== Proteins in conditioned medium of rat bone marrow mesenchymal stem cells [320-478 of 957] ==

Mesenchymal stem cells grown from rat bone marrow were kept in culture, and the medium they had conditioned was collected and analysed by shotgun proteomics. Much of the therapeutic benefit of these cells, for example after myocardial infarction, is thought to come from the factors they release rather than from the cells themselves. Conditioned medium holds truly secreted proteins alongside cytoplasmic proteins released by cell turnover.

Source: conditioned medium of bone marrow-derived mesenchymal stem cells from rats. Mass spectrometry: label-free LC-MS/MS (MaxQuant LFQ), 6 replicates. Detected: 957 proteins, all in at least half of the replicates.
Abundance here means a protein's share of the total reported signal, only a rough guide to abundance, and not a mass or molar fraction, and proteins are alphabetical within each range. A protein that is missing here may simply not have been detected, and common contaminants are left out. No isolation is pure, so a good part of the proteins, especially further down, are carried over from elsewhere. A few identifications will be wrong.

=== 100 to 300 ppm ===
{"Id": "Actr2", "Name": "Actin-related protein 2", "Known location": "cytoplasm and cytoskeleton"}
{"Id": "Ada", "Name": "Adenosine deaminase", "Known location": "cell membrane and cell junction"}
{"Id": "Ak2", "Name": "Adenylate kinase 2, mitochondrial", "Known location": "mitochondrion"}
{"Id": "Akap12", "Name": "A-kinase anchor protein 12", "Known location": "cytoplasm and cytoskeleton"}
{"Id": "Arpc1b", "Name": "Actin-related protein 2/3 complex subunit 1B", "Known location": "cytoplasm and cytoskeleton"}
{"Id": "Atrn", "Name": "Attractin", "Known location": "cell membrane and secreted"}
{"Id": "Btd", "Name": "Biotinidase", "Known location": "secreted and extracellular space"}
{"Id": "C1s", "Name": "Complement C1s subcomponent", "Known location": "secreted and cell surface"}
{"Id": "Cand1", "Name": "Cullin-associated NEDD8-dissociated protein 1", "Known location": "cytoplasm and nucleus"}
{"Id": "Cap1", "Name": "Adenylyl cyclase-associated protein 1", "Known location": "cell membrane"}
{"Id": "Capn2", "Name": "Calpain-2 catalytic subunit", "Known location": "cytoplasm and cell membrane"}
{"Id": "Capza1", "Name": "F-actin-capping protein subunit alpha-1", "Known location": "cytoplasm and cytoskeleton"}
{"Id": "Capzb", "Name": "F-actin-capping protein subunit beta", "Known location": "cytoplasm and cytoskeleton"}
{"Id": "Casq2", "Name": "Calsequestrin-2", "Known location": "sarcoplasmic reticulum lumen"}
{"Id": "Ccn1", "Name": "CCN family member 1", "Known location": "secreted"}
{"Id": "Cfl1", "Name": "Cofilin-1", "Known location": "nucleus and cytoplasm"}
{"Id": "Cmpk1", "Name": "UMP-CMP kinase", "Known location": "nucleus and cytoplasm"}
{"Id": "Cnn3", "Name": "Calponin-3", "Known location": ""}
{"Id": "Copb2", "Name": "Coatomer subunit beta'", "Known location": "cytoplasm and cytosol"}
{"Id": "Copg1", "Name": "Coatomer subunit gamma-1", "Known location": "cytoplasm and cytosol"}
{"Id": "Dbi", "Name": "Acyl-CoA-binding protein", "Known location": "endoplasmic reticulum and Golgi"}
{"Id": "Ddah1", "Name": "N(G),N(G)-dimethylarginine dimethylaminohydrolase 1", "Known location": ""}
{"Id": "Dld", "Name": "Dihydrolipoyl dehydrogenase, mitochondrial", "Known location": "mitochondrion and nucleus"}
{"Id": "Dpp3", "Name": "Dipeptidyl peptidase 3", "Known location": "cytoplasm"}
{"Id": "Dpysl2", "Name": "Dihydropyrimidinase-related protein 2", "Known location": "cytoplasm and cytosol"}
{"Id": "Dpysl3", "Name": "Dihydropyrimidinase-related protein 3", "Known location": "cytoplasm and cell projection"}
{"Id": "Eml2", "Name": "Echinoderm microtubule-associated protein-like 2", "Known location": "cytoplasm and cytoskeleton"}
{"Id": "Eno2", "Name": "Gamma-enolase", "Known location": "cytoplasm and cell membrane"}
{"Id": "Enpp1", "Name": "Ectonucleotide pyrophosphatase/phosphodiesterase family member 1", "Known location": "cell membrane and basolateral cell membrane"}
{"Id": "Erap1", "Name": "Endoplasmic reticulum aminopeptidase 1", "Known location": "endoplasmic reticulum"}
{"Id": "Fdps", "Name": "Farnesyl pyrophosphate synthase", "Known location": "cytoplasm"}
{"Id": "Fkbp9", "Name": "Peptidyl-prolyl cis-trans isomerase FKBP9", "Known location": "endoplasmic reticulum"}
{"Id": "Gapdh", "Name": "Glyceraldehyde-3-phosphate dehydrogenase", "Known location": "cytoplasm and cytosol"}
{"Id": "Gars1", "Name": "Glycine--tRNA ligase", "Known location": "cytoplasm and mitochondrion"}
{"Id": "Got1", "Name": "Aspartate aminotransferase, cytoplasmic", "Known location": "cytoplasm"}
{"Id": "Gss", "Name": "Glutathione synthetase", "Known location": ""}
{"Id": "Hdgf", "Name": "Hepatoma-derived growth factor", "Known location": "nucleus and cytoplasm"}
{"Id": "Hmgb1", "Name": "High mobility group protein B1", "Known location": "nucleus and cytoplasm"}
{"Id": "Hprt1", "Name": "Hypoxanthine-guanine phosphoribosyltransferase", "Known location": "cytoplasm"}
{"Id": "Idh1", "Name": "Isocitrate dehydrogenase [NADP] cytoplasmic", "Known location": "cytoplasm and cytosol"}
{"Id": "Igfbp3", "Name": "Insulin-like growth factor-binding protein 3", "Known location": "secreted and nucleus"}
{"Id": "Ldhb", "Name": "L-lactate dehydrogenase B chain", "Known location": "cytoplasm and mitochondrion"}
{"Id": "Lima1", "Name": "LIM domain and actin-binding protein 1", "Known location": "cytoplasm and cell junction"}
{"Id": "Lta4h", "Name": "Leukotriene A-4 hydrolase", "Known location": "cytoplasm"}
{"Id": "Metrnl", "Name": "Meteorin-like protein", "Known location": "secreted"}
{"Id": "Mgp", "Name": "Matrix Gla protein", "Known location": "secreted"}
{"Id": "Mif", "Name": "Macrophage migration inhibitory factor", "Known location": "secreted and cytoplasm"}
{"Id": "Myh10", "Name": "Myosin-10", "Known location": "cell projection and lamellipodium"}
{"Id": "NP_001005889.2", "Name": "radixin", "Known location": ""}
{"Id": "NP_001019914.1", "Name": "UTP--glucose-1-phosphate uridylyltransferase", "Known location": ""}
{"Id": "NP_001020585.1", "Name": "histidine--tRNA ligase, cytoplasmic", "Known location": ""}
{"Id": "NP_001029243.1", "Name": "tropomyosin alpha-1 chain isoform Tpm1.3sm", "Known location": ""}
{"Id": "NP_001029282.1", "Name": "cathepsin F precursor", "Known location": ""}
{"Id": "NP_001071053.1", "Name": "protein canopy homolog 2 precursor", "Known location": ""}
{"Id": "NP_001099188.2", "Name": "vacuolar protein sorting-associated protein 35", "Known location": ""}
{"Id": "NP_001099476.1", "Name": "ubiquitin-conjugating enzyme E2 K", "Known location": ""}
{"Id": "NP_001099536.1", "Name": "6-phosphogluconolactonase", "Known location": ""}
{"Id": "NP_001099776.1", "Name": "inactive carboxypeptidase-like protein X2 precursor", "Known location": ""}
{"Id": "NP_001099890.2", "Name": "A disintegrin and metalloproteinase with thrombospondin motifs 12 precursor", "Known location": ""}
{"Id": "NP_001100180.1", "Name": "", "Known location": ""}
{"Id": "NP_001102047.1", "Name": "serine/threonine-protein phosphatase 2A activator", "Known location": ""}
{"Id": "NP_001102874.1", "Name": "ras suppressor protein 1", "Known location": ""}
{"Id": "NP_001128467.1", "Name": "glucosamine-6-phosphate isomerase 1", "Known location": ""}
{"Id": "NP_001162015.1", "Name": "phospholipid transfer protein precursor", "Known location": ""}
{"Id": "NP_001258019.1", "Name": "myristoylated alanine-rich C-kinase substrate", "Known location": ""}
{"Id": "NP_058729.2", "Name": "phosphoglucomutase-1", "Known location": ""}
{"Id": "NP_068530.1", "Name": "translin", "Known location": ""}
{"Id": "NP_114007.1", "Name": "protocadherin Fat 1 precursor", "Known location": ""}
{"Id": "NP_114176.3", "Name": "heat shock protein beta-1", "Known location": ""}
{"Id": "NP_536320.1", "Name": "puromycin-sensitive aminopeptidase precursor", "Known location": ""}
{"Id": "NP_741992.2", "Name": "DNA damage-binding protein 1", "Known location": ""}
{"Id": "NP_758838.2", "Name": "ganglioside GM2 activator precursor", "Known location": ""}
{"Id": "NP_775159.1", "Name": "aldose reductase-related protein 2", "Known location": ""}
{"Id": "Otub1", "Name": "Ubiquitin thioesterase OTUB1", "Known location": "cytoplasm"}
{"Id": "Pam", "Name": "Peptidylglycine alpha-amidating monooxygenase", "Known location": "cytoplasmic vesicle and secretory vesicle membrane"}
{"Id": "Pepd", "Name": "Xaa-Pro dipeptidase", "Known location": ""}
{"Id": "Pfn2", "Name": "Profilin-2", "Known location": "cytoplasm and cytoskeleton"}
{"Id": "Pitpna", "Name": "Phosphatidylinositol transfer protein alpha isoform", "Known location": "cytoplasm and nucleus"}
{"Id": "Prss23", "Name": "Serine protease 23", "Known location": "secreted"}
{"Id": "Psmb7", "Name": "Proteasome subunit beta type-7", "Known location": "cytoplasm and nucleus"}
{"Id": "Ptgfrn", "Name": "Prostaglandin F2 receptor negative regulator", "Known location": "endoplasmic reticulum and Golgi"}
{"Id": "Rad23b", "Name": "UV excision repair protein RAD23 homolog B", "Known location": "nucleus and cytoplasm"}
{"Id": "Rcn2", "Name": "Reticulocalbin-2", "Known location": "endoplasmic reticulum"}
{"Id": "S100a10", "Name": "Protein S100-A10", "Known location": ""}
{"Id": "Scrn1", "Name": "Secernin-1", "Known location": "cytoplasm"}
{"Id": "Septin2", "Name": "Septin-2", "Known location": "cytoplasm and cytoskeleton"}
{"Id": "Septin7", "Name": "Septin-7", "Known location": "cytoplasm and chromosome"}
{"Id": "Skp1", "Name": "S-phase kinase-associated protein 1", "Known location": ""}
{"Id": "Srpx", "Name": "Sushi repeat-containing protein SRPX", "Known location": ""}
{"Id": "Srpx2", "Name": "Sushi repeat-containing protein SRPX2", "Known location": "secreted and cytoplasm"}
{"Id": "St13", "Name": "Hsc70-interacting protein", "Known location": "cytoplasm"}
{"Id": "Taldo1", "Name": "Transaldolase", "Known location": "nucleus and cytoplasm"}
{"Id": "Tgfb3", "Name": "Transforming growth factor beta-3 proprotein", "Known location": "secreted and extracellular space"}
{"Id": "Thop1", "Name": "Thimet oligopeptidase", "Known location": "cytoplasm"}
{"Id": "Txndc12", "Name": "Thioredoxin domain-containing protein 12", "Known location": "endoplasmic reticulum"}
{"Id": "Txnl1", "Name": "Thioredoxin-like protein 1", "Known location": "cytoplasm and nucleus"}
{"Id": "Ube2n", "Name": "Ubiquitin-conjugating enzyme E2 N", "Known location": ""}
{"Id": "Uchl1", "Name": "Ubiquitin carboxyl-terminal hydrolase isozyme L1", "Known location": "cytoplasm and endoplasmic reticulum"}
{"Id": "Uso1", "Name": "General vesicular transport factor p115", "Known location": "cytoplasm and cytosol"}
{"Id": "XP_003752892.1", "Name": "glypican-6 isoform X1", "Known location": ""}
{"Id": "XP_006233935.1", "Name": "collagen alpha-1(V) chain isoform X1", "Known location": ""}
{"Id": "XP_006234638.2", "Name": "exostosin-2 isoform X1", "Known location": ""}
{"Id": "XP_006238331.1", "Name": "pappalysin-1 isoform X1", "Known location": ""}
{"Id": "XP_006241100.1", "Name": "calponin-2 isoform X2", "Known location": ""}
{"Id": "XP_006245228.1", "Name": "actin-related protein 2/3 complex subunit 2 isoform X1", "Known location": ""}
{"Id": "XP_006246623.1", "Name": "microfibril-associated glycoprotein 4 isoform X2", "Known location": ""}
{"Id": "XP_006247967.1", "Name": "lysosomal alpha-glucosidase isoform X1", "Known location": ""}
{"Id": "XP_006250488.1", "Name": "bifunctional glutamate/proline--tRNA ligase isoform X2", "Known location": ""}
{"Id": "XP_006252482.1", "Name": "BTB/POZ domain-containing protein KCTD12", "Known location": ""}
{"Id": "XP_006254460.1", "Name": "ubiquitin carboxyl-terminal hydrolase 14 isoform X2", "Known location": ""}
{"Id": "XP_008758232.1", "Name": "AP-2 complex subunit alpha-2 isoform X1", "Known location": ""}
{"Id": "XP_008758436.1", "Name": "neuroblast differentiation-associated protein AHNAK isoform X1", "Known location": ""}
{"Id": "XP_008758591.1", "Name": "myoferlin isoform X3", "Known location": ""}
{"Id": "XP_008760920.1", "Name": "semaphorin-3E isoform X1", "Known location": ""}
{"Id": "XP_008765954.1", "Name": "heterogeneous nuclear ribonucleoprotein A/B isoform X2", "Known location": ""}
{"Id": "XP_008769639.1", "Name": "LOW QUALITY PROTEIN: collagen alpha-2(IV) chain isoform X2", "Known location": ""}
{"Id": "XP_008774006.1", "Name": "poly(rC)-binding protein 1 isoform X1", "Known location": ""}

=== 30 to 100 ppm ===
{"Gene or accession": "Ap2m1", "Protein": "AP-2 complex subunit mu", "Known location": "cell membrane and membrane"}
{"Gene or accession": "Arcn1", "Protein": "Coatomer subunit delta", "Known location": "cytoplasm and Golgi"}
{"Gene or accession": "Atic", "Protein": "Bifunctional purine biosynthesis protein ATIC", "Known location": "cytoplasm and cytosol"}
{"Gene or accession": "Atox1", "Protein": "Copper transport protein ATOX1", "Known location": ""}
{"Gene or accession": "Caprin1", "Protein": "Caprin-1", "Known location": "cytoplasm and cytoplasmic ribonucleoprotein granule"}
{"Gene or accession": "Cct5", "Protein": "T-complex protein 1 subunit epsilon", "Known location": "cytoplasm and cytoskeleton"}
{"Gene or accession": "Cstb", "Protein": "Cystatin-B", "Known location": "cytoplasm"}
{"Gene or accession": "Ctsh", "Protein": "Pro-cathepsin H", "Known location": "lysosome"}
{"Gene or accession": "Ddx39b/Ddx39a", "Protein": "Spliceosome RNA helicase Ddx39b", "Known location": "nucleus and cytoplasm"}
{"Gene or accession": "Eif2s3/Eif2s3y", "Protein": "Eukaryotic translation initiation factor 2 subunit 3, X-linked", "Known location": "cytoplasm and cytosol"}
{"Gene or accession": "Fth1", "Protein": "Ferritin heavy chain", "Known location": "cytoplasm and lysosome"}
{"Gene or accession": "Fuca1", "Protein": "Tissue alpha-L-fucosidase", "Known location": "lysosome"}
{"Gene or accession": "Gclc", "Protein": "Glutamate--cysteine ligase catalytic subunit", "Known location": ""}
{"Gene or accession": "Hspa13", "Protein": "Heat shock 70 kDa protein 13", "Known location": "microsome and endoplasmic reticulum"}
{"Gene or accession": "Hyou1", "Protein": "Hypoxia up-regulated protein 1", "Known location": "endoplasmic reticulum"}
{"Gene or accession": "Lamp1", "Protein": "Lysosome-associated membrane glycoprotein 1", "Known location": "lysosome and endosome membrane"}
{"Gene or accession": "Myl12b", "Protein": "Myosin regulatory light chain 12B", "Known location": ""}
{"Gene or accession": "Npr3", "Protein": "Atrial natriuretic peptide receptor 3", "Known location": "cell membrane"}
{"Gene or accession": "NP_001014790.1", "Protein": "retinoic acid receptor responder protein 1 precursor", "Known location": ""}
{"Gene or accession": "NP_001099275.1", "Protein": "thioredoxin domain-containing protein 17", "Known location": ""}
{"Gene or accession": "NP_001099367.2", "Protein": "T-complex protein 1 subunit theta", "Known location": ""}
{"Gene or accession": "NP_001100085.2", "Protein": "actin-related protein 2/3 complex subunit 4", "Known location": ""}
{"Gene or accession": "NP_001101198.1", "Protein": "rap1 GTPase-GDP dissociation stimulator 1", "Known location": ""}
{"Gene or accession": "NP_001124012.1", "Protein": "exostosin-1", "Known location": ""}
{"Gene or accession": "NP_076471.3", "Protein": "macrophage colony-stimulating factor 1 precursor", "Known location": ""}
{"Gene or accession": "NP_446213.1", "Protein": "zyxin", "Known location": ""}
{"Gene or accession": "NP_476481.1", "Protein": "serine/threonine-protein phosphatase 2A 65 kDa regulatory subunit A alpha isoform", "Known location": ""}
{"Gene or accession": "Pabpc1", "Protein": "Polyadenylate-binding protein 1", "Known location": "cytoplasm and stress granule"}
{"Gene or accession": "Pdlim7", "Protein": "PDZ and LIM domain protein 7", "Known location": "cytoplasm and cytoskeleton"}
{"Gene or accession": "Rab11b/Rab11a", "Protein": "Ras-related protein Rab-11B", "Known location": "recycling endosome membrane and cytoplasmic vesicle"}
{"Gene or accession": "Rack1", "Protein": "Small ribosomal subunit protein RACK1", "Known location": "cell membrane and cytoplasm"}
{"Gene or accession": "Sars1", "Protein": "Serine--tRNA ligase, cytoplasmic", "Known location": "cytoplasm and nucleus"}
{"Gene or accession": "Tgfb1", "Protein": "Transforming growth factor beta-1 proprotein", "Known location": "secreted and extracellular space"}
{"Gene or accession": "Twf1", "Protein": "Twinfilin-1", "Known location": "cytoplasm and cytoskeleton"}
{"Gene or accession": "Ube2d3/Ube2d2", "Protein": "Ubiquitin-conjugating enzyme E2 D3", "Known location": "cell membrane and endosome membrane"}
{"Gene or accession": "XP_002727861.2", "Protein": "alpha-N-acetylglucosaminidase", "Known location": ""}
{"Gene or accession": "XP_006222602.1", "Protein": "LOW QUALITY PROTEIN: transcriptional activator protein Pur-alpha", "Known location": ""}
{"Gene or accession": "XP_006231261.1", "Protein": "very low-density lipoprotein receptor isoform X2", "Known location": ""}
{"Gene or accession": "XP_006237400.1", "Protein": "ubiquitin carboxyl-terminal hydrolase 5 isoform X1", "Known location": ""}
{"Gene or accession": "XP_006243321.1", "Protein": "cartilage intermediate layer protein 1 isoform X1", "Known location": ""}
{"Gene or accession": "XP_008774304.1", "Protein": "podocan isoform X1", "Known location": ""}
{"Gene or accession": "XP_008774970.1", "Protein": "neogenin, partial", "Known location": ""}